Uterine flushing metabolites in cyclic Holstein cows, day 7 versus day 0 after estrus (positive-mode LC-MS)

Uterine lumens of cyclic Holstein cows were flushed with 30 ml of phosphate-buffered saline after slaughter, either at estrus (day 0) or on day 7 of the estrous cycle. By day 7 a corpus luteum has formed and progesterone is rising, which reshapes endometrial secretion in preparation for an early embryo. Separate cows were sampled at each day.

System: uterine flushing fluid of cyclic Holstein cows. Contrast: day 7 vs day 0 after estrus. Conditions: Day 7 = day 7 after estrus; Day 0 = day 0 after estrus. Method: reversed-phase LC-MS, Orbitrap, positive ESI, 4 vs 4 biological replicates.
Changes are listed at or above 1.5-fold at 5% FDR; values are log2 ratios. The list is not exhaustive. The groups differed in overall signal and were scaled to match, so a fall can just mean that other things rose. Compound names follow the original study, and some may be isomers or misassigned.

Of 89 compounds compared, 1 was higher and 3 lower in “Day 7” than in “Day 0”.

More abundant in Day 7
metabolite	log2_ratio
Ribose	+1.8

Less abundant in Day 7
metabolite	log2_ratio
CAR 4:0	-4.1
CAR 3:0	-3.1
CAR 5:0	-2.0

Three short-chain acylcarnitines, propionyl-, butyryl- and valerylcarnitine (CAR 3:0, 4:0 and 5:0), are lower on day 7. These are intermediates of short-chain fatty acid and branched-chain amino acid oxidation. Ribose is higher on day 7, and because samples are diluted flushings, amounts also depend on how much fluid each flush recovered.